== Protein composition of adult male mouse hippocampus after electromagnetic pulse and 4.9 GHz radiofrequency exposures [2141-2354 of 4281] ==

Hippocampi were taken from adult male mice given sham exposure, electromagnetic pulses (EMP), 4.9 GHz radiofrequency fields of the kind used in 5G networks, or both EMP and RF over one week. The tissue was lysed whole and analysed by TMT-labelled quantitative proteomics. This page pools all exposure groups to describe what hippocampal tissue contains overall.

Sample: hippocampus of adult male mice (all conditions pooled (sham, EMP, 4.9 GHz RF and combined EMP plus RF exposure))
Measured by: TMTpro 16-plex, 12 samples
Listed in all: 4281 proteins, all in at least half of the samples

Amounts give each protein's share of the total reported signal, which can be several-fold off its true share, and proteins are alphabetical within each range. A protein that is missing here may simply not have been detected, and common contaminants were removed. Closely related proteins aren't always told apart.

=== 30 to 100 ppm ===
{"gene_name": "Abcb1a", "protein_id": "P21447"}
{"gene_name": "Abcf2", "protein_id": "Q99LE6"}
{"gene_name": "Abhd10", "protein_id": "Q6PE15"}
{"gene_name": "Acin1", "protein_id": "Q9JIX8"}
{"gene_name": "Acyp1", "protein_id": "P56376"}
{"gene_name": "Aip", "protein_id": "O08915"}
{"gene_name": "Akt2", "protein_id": "Q60823"}
{"gene_name": "Alad", "protein_id": "P10518"}
{"gene_name": "Aldh3b1", "protein_id": "Q80VQ0"}
{"gene_name": "Alg2", "protein_id": "Q9DBE8"}
{"gene_name": "Alyref", "protein_id": "O08583"}
{"gene_name": "Amer2", "protein_id": "Q8CCJ4"}
{"gene_name": "Apba2", "protein_id": "P98084"}
{"gene_name": "Aplp1", "protein_id": "Q03157"}
{"gene_name": "Appl2", "protein_id": "Q8K3G9"}
{"gene_name": "Araf", "protein_id": "P04627"}
{"gene_name": "Arhgef17", "protein_id": "Q80U35"}
{"gene_name": "Arih1", "protein_id": "Q9Z1K5"}
{"gene_name": "Arl8b", "protein_id": "Q9CQW2"}
{"gene_name": "Armc6", "protein_id": "Q8BNU0"}
{"gene_name": "Asah1", "protein_id": "Q9WV54"}
{"gene_name": "Atp6ap2", "protein_id": "Q9CYN9"}
{"gene_name": "Atrx", "protein_id": "Q61687"}
{"gene_name": "Bcl2l13", "protein_id": "P59017"}
{"gene_name": "Bub3", "protein_id": "Q9WVA3"}
{"gene_name": "Cacnb2", "protein_id": "Q8CC27"}
{"gene_name": "Camkk1", "protein_id": "Q8VBY2"}
{"gene_name": "Capn1", "protein_id": "O35350"}
{"gene_name": "Ccdc85a", "protein_id": "Q5SP85"}
{"gene_name": "Cdc5l", "protein_id": "Q6A068"}
{"gene_name": "Cdh10", "protein_id": "P70408"}
{"gene_name": "Cds1", "protein_id": "P98191"}
{"gene_name": "Chd4", "protein_id": "Q6PDQ2"}
{"gene_name": "Chkb", "protein_id": "O55229"}
{"gene_name": "Chm", "protein_id": "Q9QXG2"}
{"gene_name": "Chmp5", "protein_id": "Q9D7S9"}
{"gene_name": "Ciapin1", "protein_id": "Q8WTY4"}
{"gene_name": "Clic6", "protein_id": "Q8BHB9"}
{"gene_name": "Cnr1", "protein_id": "P47746"}
{"gene_name": "Copg2", "protein_id": "Q9QXK3"}
{"gene_name": "Coq3", "protein_id": "Q8BMS4"}
{"gene_name": "Coq9", "protein_id": "Q8K1Z0"}
{"gene_name": "Csad", "protein_id": "Q9DBE0"}
{"gene_name": "Cstb", "protein_id": "Q62426"}
{"gene_name": "Dctn5", "protein_id": "Q9QZB9"}
{"gene_name": "Ddx3x", "protein_id": "Q62167"}
{"gene_name": "Dhodh", "protein_id": "O35435"}
{"gene_name": "Dhrs7b", "protein_id": "Q99J47"}
{"gene_name": "Dhx30", "protein_id": "Q99PU8"}
{"gene_name": "Dync1i2", "protein_id": "O88487"}
{"gene_name": "Edc4", "protein_id": "Q3UJB9"}
{"gene_name": "Eif1", "protein_id": "P48024"}
{"gene_name": "Eif2b4", "protein_id": "Q61749"}
{"gene_name": "Eif3f", "protein_id": "Q9DCH4"}
{"gene_name": "Eif3g", "protein_id": "Q9Z1D1"}
{"gene_name": "Eif4a3", "protein_id": "Q91VC3"}
{"gene_name": "Elavl2", "protein_id": "Q60899"}
{"gene_name": "Eml1", "protein_id": "Q05BC3"}
{"gene_name": "Eml2", "protein_id": "Q7TNG5"}
{"gene_name": "Ephb2", "protein_id": "P54763"}
{"gene_name": "Ergic1", "protein_id": "Q9DC16"}
{"gene_name": "Erp44", "protein_id": "Q9D1Q6"}
{"gene_name": "Fam136a", "protein_id": "Q9CR98"}
{"gene_name": "Fam169a", "protein_id": "Q5XG69"}
{"gene_name": "Fsd1l", "protein_id": "Q8BYN5"}
{"gene_name": "Gabarapl2", "protein_id": "P60521"}
{"gene_name": "Gatd1", "protein_id": "Q8BFQ8"}
{"gene_name": "Gclm", "protein_id": "O09172"}
{"gene_name": "Gga3", "protein_id": "Q8BMI3"}
{"gene_name": "Ggps1", "protein_id": "Q9WTN0"}
{"gene_name": "Gng7", "protein_id": "Q61016"}
{"gene_name": "Gpcpd1", "protein_id": "Q8C0L9"}
{"gene_name": "Hacd3", "protein_id": "Q8K2C9"}
{"gene_name": "Hadh", "protein_id": "Q61425"}
{"gene_name": "Hectd1", "protein_id": "Q69ZR2"}
{"gene_name": "Hid1", "protein_id": "Q8R1F6"}
{"gene_name": "Hnrnpdl", "protein_id": "Q9Z130"}
{"gene_name": "Igsf21", "protein_id": "Q7TNR6"}
{"gene_name": "Inpp5j", "protein_id": "P59644"}
{"gene_name": "Isca1", "protein_id": "Q9D924"}
{"gene_name": "Khdrbs3", "protein_id": "Q9R226"}
{"gene_name": "Kiaa1549", "protein_id": "Q68FD9"}
{"gene_name": "Kif5a", "protein_id": "P33175"}
{"gene_name": "Krt18", "protein_id": "P05784"}
{"gene_name": "Lamp2", "protein_id": "P17047"}
{"gene_name": "Lnpep", "protein_id": "Q8C129"}
{"gene_name": "Lrrc8c", "protein_id": "Q8R502"}
{"gene_name": "Lsm12", "protein_id": "Q9D0R8"}
{"gene_name": "Lxn", "protein_id": "P70202"}
{"gene_name": "Map2k7", "protein_id": "Q8CE90"}
{"gene_name": "Map9", "protein_id": "Q3TRR0"}
{"gene_name": "Mcat", "protein_id": "Q8R3F5"}
{"gene_name": "Mlf2", "protein_id": "Q99KX1"}
{"gene_name": "Mogs", "protein_id": "Q80UM7"}
{"gene_name": "Mrps31", "protein_id": "Q61733"}
{"gene_name": "Mtfp1", "protein_id": "Q9CRB8"}
{"gene_name": "Mtfr1l", "protein_id": "Q9CWE0"}
{"gene_name": "Mtmr2", "protein_id": "Q9Z2D1"}
{"gene_name": "Naa10", "protein_id": "Q9QY36"}
{"gene_name": "Naa15", "protein_id": "Q80UM3"}
{"gene_name": "Naa50", "protein_id": "Q6PGB6"}
{"gene_name": "Naca", "protein_id": "P70670"}
{"gene_name": "Ncln", "protein_id": "Q8VCM8"}
{"gene_name": "Nid2", "protein_id": "O88322"}
{"gene_name": "Nlgn2", "protein_id": "Q69ZK9"}
{"gene_name": "Nolc1", "protein_id": "E9Q5C9"}
{"gene_name": "Nop56", "protein_id": "Q9D6Z1"}
{"gene_name": "Nop58", "protein_id": "Q6DFW4"}
{"gene_name": "Nrbp2", "protein_id": "Q91V36"}
{"gene_name": "Nt5c2", "protein_id": "Q3V1L4"}
{"gene_name": "Nudt5", "protein_id": "Q9JKX6"}
{"gene_name": "Nup98", "protein_id": "Q6PFD9"}
{"gene_name": "Ogfr", "protein_id": "Q99PG2"}
{"gene_name": "Ogfrl1", "protein_id": "Q8VE52"}
{"gene_name": "Osbp2", "protein_id": "Q5QNQ6"}
{"gene_name": "Osbpl8", "protein_id": "B9EJ86"}
{"gene_name": "Pcbp3", "protein_id": "P57722"}
{"gene_name": "Pcyox1", "protein_id": "Q9CQF9"}
{"gene_name": "Pdk3", "protein_id": "Q922H2"}
{"gene_name": "Pdpr", "protein_id": "Q7TSQ8"}
{"gene_name": "Pgam5", "protein_id": "Q8BX10"}
{"gene_name": "Pgrmc2", "protein_id": "Q80UU9"}
{"gene_name": "Pgs1", "protein_id": "Q8BHF7"}
{"gene_name": "Pla2g15", "protein_id": "Q8VEB4"}
{"gene_name": "Plppr2", "protein_id": "Q8VCY8"}
{"gene_name": "Plrg1", "protein_id": "Q922V4"}
{"gene_name": "Plxnb2", "protein_id": "B2RXS4"}
{"gene_name": "Plxnc1", "protein_id": "Q9QZC2"}
{"gene_name": "Pmpcb", "protein_id": "Q9CXT8"}
{"gene_name": "Pnpla8", "protein_id": "Q8K1N1"}
{"gene_name": "Poldip2", "protein_id": "Q91VA6"}
{"gene_name": "Ppif", "protein_id": "Q99KR7"}
{"gene_name": "Ppip5k1", "protein_id": "A2ARP1"}
{"gene_name": "Ppp1r1b", "protein_id": "Q60829"}
{"gene_name": "Ppp4c", "protein_id": "P97470"}
{"gene_name": "Ppp6r3", "protein_id": "Q922D4"}
{"gene_name": "Prkaa1", "protein_id": "Q5EG47"}
{"gene_name": "Prpf40a", "protein_id": "Q9R1C7"}
{"gene_name": "Prrt1", "protein_id": "O35449"}
{"gene_name": "Prrt3", "protein_id": "Q6PE13"}
{"gene_name": "Psmd9", "protein_id": "Q9CR00"}
{"gene_name": "Psme2", "protein_id": "P97372"}
{"gene_name": "Pten", "protein_id": "O08586"}
{"gene_name": "Ptges2", "protein_id": "Q8BWM0"}
{"gene_name": "Purg", "protein_id": "Q8R4E6"}
{"gene_name": "Qki", "protein_id": "Q9QYS9"}
{"gene_name": "Rab23", "protein_id": "P35288"}
{"gene_name": "Rab27b", "protein_id": "Q99P58"}
{"gene_name": "Rab35", "protein_id": "Q6PHN9"}
{"gene_name": "Rab8a", "protein_id": "P55258"}
{"gene_name": "Rap2a", "protein_id": "Q80ZJ1"}
{"gene_name": "Rbx1", "protein_id": "P62878"}
{"gene_name": "Reep5", "protein_id": "Q60870"}
{"gene_name": "Reps2", "protein_id": "Q80XA6"}
{"gene_name": "Rhot1", "protein_id": "Q8BG51"}
{"gene_name": "Rpl27", "protein_id": "P61358"}
{"gene_name": "Rpl29", "protein_id": "P47915"}
{"gene_name": "Rpl8", "protein_id": "P62918"}
{"gene_name": "Rps6ka5", "protein_id": "Q8C050"}
{"gene_name": "Rptor", "protein_id": "Q8K4Q0"}
{"gene_name": "Sarnp", "protein_id": "Q9D1J3"}
{"gene_name": "Sars2", "protein_id": "Q9JJL8"}
{"gene_name": "Sart3", "protein_id": "Q9JLI8"}
{"gene_name": "Sdcbp", "protein_id": "O08992"}
{"gene_name": "Sdr39u1", "protein_id": "Q5M8N4"}
{"gene_name": "Sec13", "protein_id": "Q9D1M0"}
{"gene_name": "Sec16a", "protein_id": "E9QAT4"}
{"gene_name": "Seh1l", "protein_id": "Q8R2U0"}
{"gene_name": "Sh3kbp1", "protein_id": "Q8R550"}
{"gene_name": "Slc12a6", "protein_id": "Q924N4"}
{"gene_name": "Slc25a1", "protein_id": "Q8JZU2"}
{"gene_name": "Slc25a51", "protein_id": "Q5HZI9"}
{"gene_name": "Slc39a10", "protein_id": "Q6P5F6"}
{"gene_name": "Slc44a1", "protein_id": "Q6X893"}
{"gene_name": "Slc4a7", "protein_id": "Q8BTY2"}
{"gene_name": "Slc6a7", "protein_id": "Q6PGE7"}
{"gene_name": "Smap1", "protein_id": "Q91VZ6"}
{"gene_name": "Snx30", "protein_id": "Q8CE50"}
{"gene_name": "Son", "protein_id": "Q9QX47"}
{"gene_name": "Spock2", "protein_id": "Q9ER58"}
{"gene_name": "Srpk2", "protein_id": "O54781"}
{"gene_name": "Srpra", "protein_id": "Q9DBG7"}
{"gene_name": "Ssr1", "protein_id": "Q9CY50"}
{"gene_name": "Stim1", "protein_id": "P70302"}
{"gene_name": "Stum", "protein_id": "Q0VBF8"}
{"gene_name": "Stx7", "protein_id": "O70439"}
{"gene_name": "Tbc1d8b", "protein_id": "A3KGB4"}
{"gene_name": "Tcerg1", "protein_id": "Q8CGF7"}
{"gene_name": "Tmcc1", "protein_id": "Q69ZZ6"}
{"gene_name": "Tmpo", "protein_id": "Q61029"}
{"gene_name": "Tomm22", "protein_id": "Q9CPQ3"}
{"gene_name": "Trappc11", "protein_id": "B2RXC1"}
{"gene_name": "Trappc3", "protein_id": "O55013"}
{"gene_name": "Tsc1", "protein_id": "Q9EP53"}
{"gene_name": "Txn", "protein_id": "P10639"}
{"gene_name": "Txndc12", "protein_id": "Q9CQU0"}
{"gene_name": "U2af1", "protein_id": "Q9D883"}
{"gene_name": "Uba3", "protein_id": "Q8C878"}
{"gene_name": "Ube4a", "protein_id": "E9Q735"}
{"gene_name": "Ubr1", "protein_id": "O70481"}
{"gene_name": "Uck1", "protein_id": "P52623"}
{"gene_name": "Uqcc2", "protein_id": "Q9CQY6"}
{"gene_name": "Uqcrh", "protein_id": "P99028"}
{"gene_name": "Usp46", "protein_id": "P62069"}
{"gene_name": "Uvrag", "protein_id": "Q8K245"}
{"gene_name": "Vamp1", "protein_id": "Q62442"}
{"gene_name": "Vps18", "protein_id": "Q8R307"}
{"gene_name": "Wfs1", "protein_id": "P56695"}
{"gene_name": "Wnk1", "protein_id": "P83741"}
{"gene_name": "Xpo5", "protein_id": "Q924C1"}
{"gene_name": "Ythdf1", "protein_id": "P59326"}
{"gene_name": "Zbtb8os", "protein_id": "Q505B7"}
{"gene_name": "Zc2hc1a", "protein_id": "Q8BJH1"}
{"gene_name": "Zyx", "protein_id": "Q62523"}